== Felis catus SERPINB1 Serpin domain-containing protein ==

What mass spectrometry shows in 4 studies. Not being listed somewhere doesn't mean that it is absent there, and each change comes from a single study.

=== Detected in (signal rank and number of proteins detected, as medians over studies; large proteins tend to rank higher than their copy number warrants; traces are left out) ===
* renal medulla | rank 460 of 2400 (1 study)
* renal cortex | rank 520 of 2600 (1 study)
* brain | rank 520 of 1300 (1 study)
* connective tissue | rank 670 of 1800 (1 study)
* blood serum | rank 790 of 1600 (1 study)